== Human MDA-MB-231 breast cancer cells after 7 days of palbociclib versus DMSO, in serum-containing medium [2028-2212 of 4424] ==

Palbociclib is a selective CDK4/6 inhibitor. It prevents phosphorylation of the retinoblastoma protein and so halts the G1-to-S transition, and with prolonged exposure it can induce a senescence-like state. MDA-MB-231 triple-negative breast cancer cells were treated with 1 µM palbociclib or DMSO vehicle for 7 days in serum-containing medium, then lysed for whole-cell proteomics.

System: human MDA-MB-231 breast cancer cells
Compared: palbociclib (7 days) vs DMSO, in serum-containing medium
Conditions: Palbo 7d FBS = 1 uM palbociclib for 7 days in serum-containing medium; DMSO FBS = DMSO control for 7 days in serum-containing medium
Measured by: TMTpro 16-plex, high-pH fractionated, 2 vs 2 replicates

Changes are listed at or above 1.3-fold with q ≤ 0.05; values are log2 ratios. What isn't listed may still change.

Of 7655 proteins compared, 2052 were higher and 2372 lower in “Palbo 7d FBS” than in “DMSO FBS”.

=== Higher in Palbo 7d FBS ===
{"Symbol": "CAV2", "Protein id": "P51636", "Protein name": "Caveolin-2", "Log2 fold change": "+0.7", "q": "3e-05"}
{"Symbol": "RCN3", "Protein id": "Q96D15", "Protein name": "Reticulocalbin-3", "Log2 fold change": "+0.7", "q": "1e-05"}
{"Symbol": "SLC39A7", "Protein id": "Q92504", "Protein name": "Zinc transporter SLC39A7", "Log2 fold change": "+0.7", "q": "2e-05"}
{"Symbol": "KCTD21", "Protein id": "Q4G0X4", "Protein name": "BTB/POZ domain-containing protein KCTD21", "Log2 fold change": "+0.7", "q": "8e-05"}
{"Symbol": "STK10", "Protein id": "O94804", "Protein name": "Serine/threonine-protein kinase 10", "Log2 fold change": "+0.7", "q": "1e-05"}
{"Symbol": "PTDSS2", "Protein id": "Q9BVG9", "Protein name": "Phosphatidylserine synthase 2", "Log2 fold change": "+0.7", "q": "1e-05"}
{"Symbol": "CYP1B1", "Protein id": "Q16678", "Protein name": "Cytochrome P450 1B1", "Log2 fold change": "+0.7", "q": 0.0002}
{"Symbol": "ZSWIM8", "Protein id": "A7E2V4", "Protein name": "Zinc finger SWIM domain-containing protein 8", "Log2 fold change": "+0.7", "q": "4e-05"}
{"Symbol": "AGTRAP", "Protein id": "Q6RW13", "Protein name": "Type-1 angiotensin II receptor-associated protein", "Log2 fold change": "+0.7", "q": "4e-05"}
{"Symbol": "CLIC4", "Protein id": "Q9Y696", "Protein name": "Chloride intracellular channel protein 4", "Log2 fold change": "+0.7", "q": "5e-05"}
{"Symbol": "RALB", "Protein id": "P11234", "Protein name": "Ras-related protein Ral-B", "Log2 fold change": "+0.7", "q": "8e-06"}
{"Symbol": "ORAI1", "Protein id": "Q96D31", "Protein name": "Calcium release-activated calcium channel protein 1", "Log2 fold change": "+0.7", "q": "4e-05"}
{"Symbol": "HDHD3", "Protein id": "Q9BSH5", "Protein name": "Haloacid dehalogenase-like hydrolase domain-containing protein 3", "Log2 fold change": "+0.7", "q": "5e-05"}
{"Symbol": "DGUOK", "Protein id": "Q16854", "Protein name": "Deoxyguanosine kinase, mitochondrial", "Log2 fold change": "+0.7", "q": "8e-06"}
{"Symbol": "RAB11FIP1", "Protein id": "Q6WKZ4", "Protein name": "Rab11 family-interacting protein 1", "Log2 fold change": "+0.7", "q": "1e-05"}
{"Symbol": "CMBL", "Protein id": "Q96DG6", "Protein name": "Carboxymethylenebutenolidase homolog", "Log2 fold change": "+0.7", "q": "8e-06"}
{"Symbol": "TSPAN4", "Protein id": "O14817", "Protein name": "Tetraspanin-4", "Log2 fold change": "+0.7", "q": "2e-05"}
{"Symbol": "FCHSD1", "Protein id": "Q86WN1", "Protein name": "F-BAR and double SH3 domains protein 1", "Log2 fold change": "+0.7", "q": "8e-06"}
{"Symbol": "HAGH", "Protein id": "Q16775", "Protein name": "Hydroxyacylglutathione hydrolase, mitochondrial", "Log2 fold change": "+0.7", "q": "1e-05"}
{"Symbol": "ABCG2", "Protein id": "Q9UNQ0", "Protein name": "Broad substrate specificity ATP-binding cassette transporter ABCG2", "Log2 fold change": "+0.7", "q": "7e-05"}
{"Symbol": "PTK6", "Protein id": "Q13882", "Protein name": "Protein-tyrosine kinase 6", "Log2 fold change": "+0.7", "q": 0.01}
{"Symbol": "EXOC1", "Protein id": "Q9NV70", "Protein name": "Exocyst complex component 1", "Log2 fold change": "+0.7", "q": "8e-06"}
{"Symbol": "MTRES1", "Protein id": "Q9P0P8", "Protein name": "Mitochondrial transcription rescue factor 1", "Log2 fold change": "+0.7", "q": "2e-05"}
{"Symbol": "MSRB2", "Protein id": "Q9Y3D2", "Protein name": "Methionine-R-sulfoxide reductase B2, mitochondrial", "Log2 fold change": "+0.7", "q": "4e-05"}
{"Symbol": "CNTNAP1", "Protein id": "P78357", "Protein name": "Contactin-associated protein 1", "Log2 fold change": "+0.7", "q": 0.0001}
{"Symbol": "CD40", "Protein id": "P25942", "Protein name": "Tumor necrosis factor receptor superfamily member 5", "Log2 fold change": "+0.7", "q": "4e-05"}
{"Symbol": "MYLK", "Protein id": "Q15746", "Protein name": "Myosin light chain kinase, smooth muscle", "Log2 fold change": "+0.7", "q": "1e-05"}
{"Symbol": "MICA", "Protein id": "Q29983", "Protein name": "MHC class I polypeptide-related sequence A", "Log2 fold change": "+0.7", "q": 0.0009}
{"Symbol": "UACA", "Protein id": "Q9BZF9", "Protein name": "Uveal autoantigen with coiled-coil domains and ankyrin repeats", "Log2 fold change": "+0.7", "q": "9e-06"}
{"Symbol": "RECK", "Protein id": "O95980", "Protein name": "Reversion-inducing cysteine-rich protein with Kazal motifs", "Log2 fold change": "+0.7", "q": 0.0005}
{"Symbol": "ALDH6A1", "Protein id": "Q02252", "Protein name": "Methylmalonate-semialdehyde/malonate-semialdehyde dehydrogenase [acylating], mitochondrial", "Log2 fold change": "+0.7", "q": "3e-05"}
{"Symbol": "PSMB8", "Protein id": "P28062", "Protein name": "Proteasome subunit beta type-8", "Log2 fold change": "+0.7", "q": "9e-06"}
{"Symbol": "SIAE", "Protein id": "Q9HAT2", "Protein name": "Sialate O-acetylesterase", "Log2 fold change": "+0.7", "q": 0.0006}
{"Symbol": "MINK1", "Protein id": "Q8N4C8", "Protein name": "Misshapen-like kinase 1", "Log2 fold change": "+0.7", "q": "3e-05"}
{"Symbol": "TMED10", "Protein id": "P49755", "Protein name": "Transmembrane emp24 domain-containing protein 10", "Log2 fold change": "+0.7", "q": "1e-05"}
{"Symbol": "DLST", "Protein id": "P36957", "Protein name": "Dihydrolipoyllysine-residue succinyltransferase component of 2-oxoglutarate dehydrogenase complex, mitochondrial", "Log2 fold change": "+0.7", "q": "1e-05"}
{"Symbol": "EVI5", "Protein id": "O60447", "Protein name": "Ecotropic viral integration site 5 protein homolog", "Log2 fold change": "+0.7", "q": "9e-06"}
{"Symbol": "GOLGA7", "Protein id": "Q7Z5G4", "Protein name": "Golgin subfamily A member 7", "Log2 fold change": "+0.7", "q": "2e-05"}
{"Symbol": "NDUFC2", "Protein id": "O95298", "Protein name": "NADH dehydrogenase [ubiquinone] 1 subunit C2", "Log2 fold change": "+0.7", "q": "4e-05"}
{"Symbol": "GALK1", "Protein id": "P51570", "Protein name": "Galactokinase", "Log2 fold change": "+0.7", "q": "9e-06"}
{"Symbol": "TMCO3", "Protein id": "Q6UWJ1", "Protein name": "Transmembrane and coiled-coil domain-containing protein 3", "Log2 fold change": "+0.7", "q": "1e-05"}
{"Symbol": "LMF2", "Protein id": "Q9BU23", "Protein name": "Lipase maturation factor 2", "Log2 fold change": "+0.7", "q": "9e-06"}
{"Symbol": "INPP5A", "Protein id": "Q14642", "Protein name": "Inositol polyphosphate-5-phosphatase A", "Log2 fold change": "+0.7", "q": "7e-05"}
{"Symbol": "PNPLA8", "Protein id": "Q9NP80", "Protein name": "Calcium-independent phospholipase A2-gamma", "Log2 fold change": "+0.7", "q": 0.0001}
{"Symbol": "STXBP1", "Protein id": "P61764", "Protein name": "Syntaxin-binding protein 1", "Log2 fold change": "+0.7", "q": "9e-06"}
{"Symbol": "PPP2R2D", "Protein id": "Q66LE6", "Protein name": "Serine/threonine-protein phosphatase 2A 55 kDa regulatory subunit B delta isoform", "Log2 fold change": "+0.7", "q": 0.0003}
{"Symbol": "Mgu", "Protein id": "P10746", "Protein name": "Uroporphyrinogen-III synthase", "Log2 fold change": "+0.7", "q": 0.0002}
{"Symbol": "ARMCX1", "Protein id": "Q9P291", "Protein name": "Armadillo repeat-containing X-linked protein 1", "Log2 fold change": "+0.7", "q": "9e-06"}
{"Symbol": "DNAJC6", "Protein id": "O75061", "Protein name": "Auxilin", "Log2 fold change": "+0.7", "q": "2e-05"}
{"Symbol": "SC5D", "Protein id": "O75845", "Protein name": "Lathosterol oxidase", "Log2 fold change": "+0.7", "q": "4e-05"}
{"Symbol": "LACC1", "Protein id": "Q8IV20", "Protein name": "Purine nucleoside phosphorylase LACC1", "Log2 fold change": "+0.7", "q": 0.0001}
{"Symbol": "LMBRD2", "Protein id": "Q68DH5", "Protein name": "G-protein coupled receptor-associated protein LMBRD2", "Log2 fold change": "+0.7", "q": "9e-06"}
{"Symbol": "PRMT2", "Protein id": "P55345", "Protein name": "Protein arginine N-methyltransferase 2", "Log2 fold change": "+0.7", "q": 0.002}
{"Symbol": "NDUFA4", "Protein id": "O00483", "Protein name": "Cytochrome c oxidase subunit NDUFA4", "Log2 fold change": "+0.7", "q": "9e-06"}
{"Symbol": "ANXA3", "Protein id": "P12429", "Protein name": "Annexin A3", "Log2 fold change": "+0.7", "q": "1e-05"}
{"Symbol": "ERC2", "Protein id": "O15083", "Protein name": "ERC protein 2", "Log2 fold change": "+0.7", "q": 0.02}
{"Symbol": "SLC38A10", "Protein id": "Q9HBR0", "Protein name": "Solute carrier family 38 member 10", "Log2 fold change": "+0.7", "q": "9e-06"}
{"Symbol": "PNKD", "Protein id": "Q8N490", "Protein name": "Probable thioesterase PNKD", "Log2 fold change": "+0.7", "q": "4e-05"}
{"Symbol": "BMPR2", "Protein id": "Q13873", "Protein name": "Bone morphogenetic protein receptor type-2", "Log2 fold change": "+0.7", "q": 0.0004}
{"Symbol": "IGF2R", "Protein id": "P11717", "Protein name": "Cation-independent mannose-6-phosphate receptor", "Log2 fold change": "+0.7", "q": "9e-06"}
{"Symbol": "CASP7", "Protein id": "P55210", "Protein name": "Caspase-7", "Log2 fold change": "+0.7", "q": "1e-05"}
{"Symbol": "MAVS", "Protein id": "Q7Z434", "Protein name": "Mitochondrial antiviral-signaling protein", "Log2 fold change": "+0.7", "q": "3e-05"}
{"Symbol": "NDUFA11", "Protein id": "Q86Y39", "Protein name": "NADH dehydrogenase [ubiquinone] 1 alpha subcomplex subunit 11", "Log2 fold change": "+0.7", "q": 0.0007}
{"Symbol": "MAP4", "Protein id": "P27816", "Protein name": "Microtubule-associated protein 4", "Log2 fold change": "+0.7", "q": "3e-05"}
{"Symbol": "PGK1", "Protein id": "P00558", "Protein name": "Phosphoglycerate kinase 1", "Log2 fold change": "+0.7", "q": "1e-05"}
{"Symbol": "IFNAR2", "Protein id": "P48551", "Protein name": "Interferon alpha/beta receptor 2", "Log2 fold change": "+0.7", "q": 0.0006}
{"Symbol": "BORCS6", "Protein id": "Q96GS4", "Protein name": "BLOC-1-related complex subunit 6", "Log2 fold change": "+0.7", "q": "3e-05"}
{"Symbol": "ECI1", "Protein id": "P42126", "Protein name": "Enoyl-CoA delta isomerase 1, mitochondrial", "Log2 fold change": "+0.7", "q": "2e-05"}
{"Symbol": "EFCAB7", "Protein id": "A8K855", "Protein name": "EF-hand calcium-binding domain-containing protein 7", "Log2 fold change": "+0.7", "q": 0.0004}
{"Symbol": "OSBPL2", "Protein id": "Q9H1P3", "Protein name": "Oxysterol-binding protein-related protein 2", "Log2 fold change": "+0.7", "q": "1e-05"}
{"Symbol": "DAB2IP", "Protein id": "Q5VWQ8", "Protein name": "Disabled homolog 2-interacting protein", "Log2 fold change": "+0.7", "q": 0.0001}
{"Symbol": "DPM1", "Protein id": "O60762", "Protein name": "Dolichol-phosphate mannosyltransferase subunit 1", "Log2 fold change": "+0.7", "q": "1e-05"}
{"Symbol": "IFT27", "Protein id": "Q9BW83", "Protein name": "Intraflagellar transport protein 27 homolog", "Log2 fold change": "+0.7", "q": "5e-05"}
{"Symbol": "SLC33A1", "Protein id": "O00400", "Protein name": "Acetyl-coenzyme A transporter 1", "Log2 fold change": "+0.7", "q": "1e-05"}
{"Symbol": "SLC12A9", "Protein id": "Q9BXP2", "Protein name": "Solute carrier family 12 member 9", "Log2 fold change": "+0.7", "q": "7e-05"}
{"Symbol": "CCND3", "Protein id": "P30281", "Protein name": "G1/S-specific cyclin-D3", "Log2 fold change": "+0.7", "q": 0.002}
{"Symbol": "PGLS", "Protein id": "O95336", "Protein name": "6-phosphogluconolactonase", "Log2 fold change": "+0.7", "q": "1e-05"}
{"Symbol": "OPLAH", "Protein id": "O14841", "Protein name": "5-oxoprolinase", "Log2 fold change": "+0.7", "q": 0.0007}
{"Symbol": "DCAKD", "Protein id": "Q8WVC6", "Protein name": "Dephospho-CoA kinase domain-containing protein", "Log2 fold change": "+0.6", "q": "5e-05"}
{"Symbol": "ATP1A1", "Protein id": "P05023", "Protein name": "Sodium/potassium-transporting ATPase subunit alpha-1", "Log2 fold change": "+0.6", "q": "2e-05"}
{"Symbol": "HLA-E", "Protein id": "P13747", "Protein name": "HLA class I histocompatibility antigen, alpha chain E", "Log2 fold change": "+0.6", "q": 0.0003}
{"Symbol": "OGDH", "Protein id": "Q02218", "Protein name": "2-oxoglutarate dehydrogenase complex component E1", "Log2 fold change": "+0.6", "q": "1e-05"}
{"Symbol": "OTULINL", "Protein id": "Q9NUU6", "Protein name": "Inactive ubiquitin thioesterase OTULINL", "Log2 fold change": "+0.6", "q": 0.0003}
{"Symbol": "NDUFA13", "Protein id": "Q9P0J0", "Protein name": "NADH dehydrogenase [ubiquinone] 1 alpha subcomplex subunit 13", "Log2 fold change": "+0.6", "q": "1e-05"}
{"Symbol": "DLGAP4", "Protein id": "Q9Y2H0", "Protein name": "Disks large-associated protein 4", "Log2 fold change": "+0.6", "q": "1e-05"}
{"Symbol": "NISCH", "Protein id": "Q9Y2I1", "Protein name": "Nischarin", "Log2 fold change": "+0.6", "q": "1e-05"}
{"Symbol": "CCNDBP1", "Protein id": "O95273", "Protein name": "Cyclin-D1-binding protein 1", "Log2 fold change": "+0.6", "q": "1e-05"}
{"Symbol": "ARSB", "Protein id": "P15848", "Protein name": "Arylsulfatase B", "Log2 fold change": "+0.6", "q": 0.001}
{"Symbol": "PIP4K2C", "Protein id": "Q8TBX8", "Protein name": "Phosphatidylinositol 5-phosphate 4-kinase type-2 gamma", "Log2 fold change": "+0.6", "q": "1e-05"}
{"Symbol": "RBKS", "Protein id": "Q9H477", "Protein name": "Ribokinase", "Log2 fold change": "+0.6", "q": "2e-05"}
{"Symbol": "ADAM10", "Protein id": "O14672", "Protein name": "Disintegrin and metalloproteinase domain-containing protein 10", "Log2 fold change": "+0.6", "q": "1e-05"}
{"Symbol": "VDAC1", "Protein id": "P21796", "Protein name": "Non-selective voltage-gated ion channel VDAC1", "Log2 fold change": "+0.6", "q": "1e-05"}
{"Symbol": "UBE2L6", "Protein id": "O14933", "Protein name": "Ubiquitin/ISG15-conjugating enzyme E2 L6", "Log2 fold change": "+0.6", "q": "4e-05"}

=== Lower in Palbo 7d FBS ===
{"Symbol": "NAA40", "Accession": "Q86UY6", "Description": "N-alpha-acetyltransferase 40", "Log2 fold change": -0.8, "q": "3e-05"}
{"Symbol": "KDM1A", "Accession": "O60341", "Description": "Lysine-specific histone demethylase 1A", "Log2 fold change": -0.8, "q": "3e-06"}
{"Symbol": "TSEN54", "Accession": "Q7Z6J9", "Description": "tRNA-splicing endonuclease subunit Sen54", "Log2 fold change": -0.8, "q": "3e-05"}
{"Symbol": "RPS6KA5", "Accession": "O75582", "Description": "Ribosomal protein S6 kinase alpha-5", "Log2 fold change": -0.8, "q": "6e-06"}
{"Symbol": "WTAP", "Accession": "Q15007", "Description": "Pre-mRNA-splicing regulator WTAP", "Log2 fold change": -0.8, "q": "3e-06"}
{"Symbol": "CNBP", "Accession": "P62633", "Description": "CCHC-type zinc finger nucleic acid binding protein", "Log2 fold change": -0.8, "q": "3e-06"}
{"Symbol": "FASTKD2", "Accession": "Q9NYY8", "Description": "FAST kinase domain-containing protein 2, mitochondrial", "Log2 fold change": -0.8, "q": "3e-06"}
{"Symbol": "SCAF8", "Accession": "Q9UPN6", "Description": "SR-related and CTD-associated factor 8", "Log2 fold change": -0.8, "q": "3e-06"}
{"Symbol": "BRPF1", "Accession": "P55201", "Description": "Peregrin", "Log2 fold change": -0.8, "q": "2e-05"}
{"Symbol": "HNRNPC", "Accession": "P07910", "Description": "Heterogeneous nuclear ribonucleoproteins C1/C2", "Log2 fold change": -0.8, "q": "2e-05"}
{"Symbol": "SAFB2", "Accession": "Q14151", "Description": "Scaffold attachment factor B2", "Log2 fold change": -0.8, "q": "5e-06"}
{"Symbol": "HMGA1", "Accession": "P17096", "Description": "High mobility group protein HMG-I/HMG-Y", "Log2 fold change": -0.8, "q": "9e-05"}
{"Symbol": "SDE2", "Accession": "Q6IQ49", "Description": "Splicing regulator SDE2", "Log2 fold change": -0.8, "q": "4e-06"}
{"Symbol": "POGZ", "Accession": "Q7Z3K3", "Description": "Pogo transposable element with ZNF domain", "Log2 fold change": -0.8, "q": "3e-06"}
{"Symbol": "RPL19", "Accession": "P84098", "Description": "Large ribosomal subunit protein eL19", "Log2 fold change": -0.8, "q": "9e-06"}
{"Symbol": "CLUH", "Accession": "O75153", "Description": "Clustered mitochondria protein homolog", "Log2 fold change": -0.8, "q": "3e-06"}
{"Symbol": "ENY2", "Accession": "Q9NPA8", "Description": "Transcription and mRNA export factor ENY2", "Log2 fold change": -0.8, "q": "3e-06"}
{"Symbol": "BRD1", "Accession": "O95696", "Description": "Bromodomain-containing protein 1", "Log2 fold change": -0.8, "q": 0.0001}
{"Symbol": "WDR89", "Accession": "Q96FK6", "Description": "WD repeat-containing protein 89", "Log2 fold change": -0.8, "q": "4e-06"}
{"Symbol": "HNRNPM", "Accession": "P52272", "Description": "Heterogeneous nuclear ribonucleoprotein M", "Log2 fold change": -0.8, "q": "2e-05"}
{"Symbol": "SAMD1", "Accession": "Q6SPF0", "Description": "Sterile alpha motif domain-containing protein 1", "Log2 fold change": -0.8, "q": "1e-05"}
{"Symbol": "EWSR1", "Accession": "Q01844", "Description": "RNA-binding protein EWS", "Log2 fold change": -0.8, "q": "5e-06"}
{"Symbol": "NXF1", "Accession": "Q9UBU9", "Description": "Nuclear RNA export factor 1", "Log2 fold change": -0.8, "q": "3e-06"}
{"Symbol": "SENP6", "Accession": "Q9GZR1", "Description": "Sentrin-specific protease 6", "Log2 fold change": -0.8, "q": "5e-05"}
{"Symbol": "RANBP1", "Accession": "P43487", "Description": "Ran-specific GTPase-activating protein", "Log2 fold change": -0.8, "q": "2e-05"}
{"Symbol": "RING1", "Accession": "Q06587", "Description": "E3 ubiquitin-protein ligase RING1", "Log2 fold change": -0.8, "q": "1e-05"}
{"Symbol": "MTHFD1L", "Accession": "Q6UB35", "Description": "Monofunctional C1-tetrahydrofolate synthase, mitochondrial", "Log2 fold change": -0.8, "q": "6e-06"}
{"Symbol": "ZC3H11A", "Accession": "O75152", "Description": "Zinc finger CCCH domain-containing protein 11A", "Log2 fold change": -0.8, "q": "4e-06"}
{"Symbol": "HAUS8", "Accession": "Q9BT25", "Description": "HAUS augmin-like complex subunit 8", "Log2 fold change": -0.8, "q": "3e-06"}
{"Symbol": "CEP76", "Accession": "Q8TAP6", "Description": "Centrosomal protein of 76 kDa", "Log2 fold change": -0.8, "q": "1e-05"}
{"Symbol": "PSMG2", "Accession": "Q969U7", "Description": "Proteasome assembly chaperone 2", "Log2 fold change": -0.8, "q": "2e-05"}
{"Symbol": "MAT1A", "Accession": "Q00266", "Description": "S-adenosylmethionine synthase isoform type-1", "Log2 fold change": -0.8, "q": 0.0002}
{"Symbol": "E2F6", "Accession": "O75461", "Description": "Transcription factor E2F6", "Log2 fold change": -0.8, "q": 0.0005}
{"Symbol": "GMEB1", "Accession": "Q9Y692", "Description": "Glucocorticoid modulatory element-binding protein 1", "Log2 fold change": -0.8, "q": "1e-05"}
{"Symbol": "FOXJ3", "Accession": "Q9UPW0", "Description": "Forkhead box protein J3", "Log2 fold change": -0.8, "q": "4e-05"}
{"Symbol": "NIFK", "Accession": "Q9BYG3", "Description": "MKI67 FHA domain-interacting nucleolar phosphoprotein", "Log2 fold change": -0.8, "q": "3e-06"}
{"Symbol": "SRP14", "Accession": "P37108", "Description": "Signal recognition particle 14 kDa protein", "Log2 fold change": -0.8, "q": "6e-06"}
{"Symbol": "SRPK1", "Accession": "Q96SB4", "Description": "SRSF protein kinase 1", "Log2 fold change": -0.8, "q": "1e-05"}
{"Symbol": "CHD9", "Accession": "Q3L8U1", "Description": "Chromodomain-helicase-DNA-binding protein 9", "Log2 fold change": -0.8, "q": "5e-06"}
{"Symbol": "DIS3", "Accession": "Q9Y2L1", "Description": "Exosome complex exonuclease RRP44", "Log2 fold change": -0.8, "q": "3e-06"}
{"Symbol": "ZNF326", "Accession": "Q5BKZ1", "Description": "DBIRD complex subunit ZNF326", "Log2 fold change": -0.8, "q": "2e-05"}
{"Symbol": "PABIR2", "Accession": "Q7Z309", "Description": "PABIR family member 2", "Log2 fold change": -0.8, "q": "7e-05"}
{"Symbol": "LSM14A", "Accession": "Q8ND56", "Description": "Protein LSM14 homolog A", "Log2 fold change": -0.8, "q": "6e-06"}
{"Symbol": "FAM193A", "Accession": "P78312", "Description": "Protein FAM193A", "Log2 fold change": -0.8, "q": 0.0001}
{"Symbol": "RPL31", "Accession": "P62899", "Description": "Large ribosomal subunit protein eL31", "Log2 fold change": -0.8, "q": "3e-06"}
{"Symbol": "TMCO6", "Accession": "Q96DC7", "Description": "Transmembrane and coiled-coil domain-containing protein 6", "Log2 fold change": -0.8, "q": "2e-05"}
{"Symbol": "QRICH1", "Accession": "Q2TAL8", "Description": "Transcriptional regulator QRICH1", "Log2 fold change": -0.8, "q": "4e-06"}
{"Symbol": "LLPH", "Accession": "Q9BRT6", "Description": "Protein LLP homolog", "Log2 fold change": -0.8, "q": 0.0004}
{"Symbol": "ELOA", "Accession": "Q14241", "Description": "Elongin-A", "Log2 fold change": -0.8, "q": "1e-05"}
{"Symbol": "POLR2G", "Accession": "P62487", "Description": "DNA-directed RNA polymerase II subunit RPB7", "Log2 fold change": -0.8, "q": "3e-06"}
{"Symbol": "SRCAP", "Accession": "Q6ZRS2", "Description": "Helicase SRCAP", "Log2 fold change": -0.8, "q": "6e-06"}
{"Symbol": "SNRPB", "Accession": "P14678", "Description": "Small nuclear ribonucleoprotein-associated proteins B and B'", "Log2 fold change": -0.8, "q": "3e-06"}
{"Symbol": "DHX15", "Accession": "O43143", "Description": "ATP-dependent RNA helicase DHX15", "Log2 fold change": -0.8, "q": "3e-06"}
{"Symbol": "RPL34", "Accession": "P49207", "Description": "Large ribosomal subunit protein eL34", "Log2 fold change": -0.8, "q": "4e-06"}
{"Symbol": "SMN1", "Accession": "Q16637", "Description": "Survival motor neuron protein", "Log2 fold change": -0.8, "q": "3e-06"}
{"Symbol": "SF3B1", "Accession": "O75533", "Description": "Splicing factor 3B subunit 1", "Log2 fold change": -0.8, "q": "3e-05"}
{"Symbol": "GZF1", "Accession": "Q9H116", "Description": "GDNF-inducible zinc finger protein 1", "Log2 fold change": -0.8, "q": "3e-05"}
{"Symbol": "POMP", "Accession": "Q9Y244", "Description": "Proteasome maturation protein", "Log2 fold change": -0.8, "q": "1e-05"}
{"Symbol": "DDB2", "Accession": "Q92466", "Description": "DNA damage-binding protein 2", "Log2 fold change": -0.8, "q": "3e-05"}
{"Symbol": "THOC3", "Accession": "Q96J01", "Description": "THO complex subunit 3", "Log2 fold change": -0.8, "q": "1e-05"}
{"Symbol": "GPHN", "Accession": "Q9NQX3", "Description": "Gephyrin", "Log2 fold change": -0.8, "q": "4e-06"}
{"Symbol": "RBM5", "Accession": "P52756", "Description": "RNA-binding protein 5", "Log2 fold change": -0.8, "q": "3e-06"}
{"Symbol": "HNRNPH1", "Accession": "P31943", "Description": "Heterogeneous nuclear ribonucleoprotein H", "Log2 fold change": -0.8, "q": "1e-05"}
{"Symbol": "ELF1", "Accession": "P32519", "Description": "ETS-related transcription factor Elf-1", "Log2 fold change": -0.8, "q": "2e-05"}
{"Symbol": "CEP135", "Accession": "Q66GS9", "Description": "Centrosomal protein of 135 kDa", "Log2 fold change": -0.8, "q": "4e-06"}
{"Symbol": "UBE2D3", "Accession": "P61077", "Description": "Ubiquitin-conjugating enzyme E2 D3", "Log2 fold change": -0.8, "q": "1e-05"}
{"Symbol": "CDK11A", "Accession": "Q9UQ88", "Description": "Cyclin-dependent kinase 11A", "Log2 fold change": -0.8, "q": 0.0001}
{"Symbol": "ZFX", "Accession": "P17010", "Description": "Zinc finger X-chromosomal protein", "Log2 fold change": -0.8, "q": 0.0004}
{"Symbol": "CRYBG1", "Accession": "Q9Y4K1", "Description": "Beta/gamma crystallin domain-containing protein 1", "Log2 fold change": -0.8, "q": "3e-06"}
{"Symbol": "SAE1", "Accession": "Q9UBE0", "Description": "SUMO-activating enzyme subunit 1", "Log2 fold change": -0.8, "q": "7e-06"}
{"Symbol": "ZNF428", "Accession": "Q96B54", "Description": "Zinc finger protein 428", "Log2 fold change": -0.8, "q": "4e-06"}
{"Symbol": "AGGF1", "Accession": "Q8N302", "Description": "Angiogenic factor with G patch and FHA domains 1", "Log2 fold change": -0.8, "q": "5e-06"}
{"Symbol": "DCPS", "Accession": "Q96C86", "Description": "m7GpppX diphosphatase", "Log2 fold change": -0.8, "q": "3e-06"}
{"Symbol": "SUPT6H", "Accession": "Q7KZ85", "Description": "Transcription elongation factor SPT6", "Log2 fold change": -0.8, "q": "3e-06"}
{"Symbol": "TSPYL5", "Accession": "Q86VY4", "Description": "Testis-specific Y-encoded-like protein 5", "Log2 fold change": -0.8, "q": "8e-05"}
{"Symbol": "PHF3", "Accession": "Q92576", "Description": "PHD finger protein 3", "Log2 fold change": -0.8, "q": "4e-06"}
{"Symbol": "ACTR5", "Accession": "Q9H9F9", "Description": "Actin-related protein 5", "Log2 fold change": -0.8, "q": "2e-05"}
{"Symbol": "PUF60", "Accession": "Q9UHX1", "Description": "Poly(U)-binding-splicing factor PUF60", "Log2 fold change": -0.8, "q": "4e-06"}
{"Symbol": "RNF113A", "Accession": "O15541", "Description": "E3 ubiquitin-protein ligase RNF113A", "Log2 fold change": -0.8, "q": "4e-06"}
{"Symbol": "PPID", "Accession": "Q08752", "Description": "Peptidyl-prolyl cis-trans isomerase D", "Log2 fold change": -0.8, "q": "7e-06"}
{"Symbol": "RPL36", "Accession": "Q9Y3U8", "Description": "Large ribosomal subunit protein eL36", "Log2 fold change": -0.8, "q": "1e-05"}
{"Symbol": "RECQL", "Accession": "P46063", "Description": "ATP-dependent DNA helicase Q1", "Log2 fold change": -0.8, "q": "4e-06"}
{"Symbol": "DDX31", "Accession": "Q9H8H2", "Description": "ATP-dependent DNA helicase DDX31", "Log2 fold change": -0.8, "q": "4e-06"}
{"Symbol": "ARL6IP6", "Accession": "Q8N6S5", "Description": "ADP-ribosylation factor-like protein 6-interacting protein 6", "Log2 fold change": -0.8, "q": "9e-05"}
{"Symbol": "ECD", "Accession": "O95905", "Description": "Protein ecdysoneless homolog", "Log2 fold change": -0.8, "q": "5e-06"}
{"Symbol": "TSR3", "Accession": "Q9UJK0", "Description": "18S rRNA aminocarboxypropyltransferase", "Log2 fold change": -0.8, "q": "2e-05"}
{"Symbol": "SPEN", "Accession": "Q96T58", "Description": "Msx2-interacting protein", "Log2 fold change": -0.8, "q": "4e-06"}
{"Symbol": "RPS28", "Accession": "P62857", "Description": "Small ribosomal subunit protein eS28", "Log2 fold change": -0.8, "q": "4e-06"}
{"Symbol": "ZCCHC3", "Accession": "Q9NUD5", "Description": "Zinc finger CCHC domain-containing protein 3", "Log2 fold change": -0.8, "q": "6e-06"}
{"Symbol": "ISOC1", "Accession": "Q96CN7", "Description": "Isochorismatase domain-containing protein 1", "Log2 fold change": -0.8, "q": "5e-06"}
{"Symbol": "SRSF5", "Accession": "Q13243", "Description": "Serine/arginine-rich splicing factor 5", "Log2 fold change": -0.8, "q": "2e-05"}
{"Symbol": "RPS11", "Accession": "P62280", "Description": "Small ribosomal subunit protein uS17", "Log2 fold change": -0.8, "q": "9e-06"}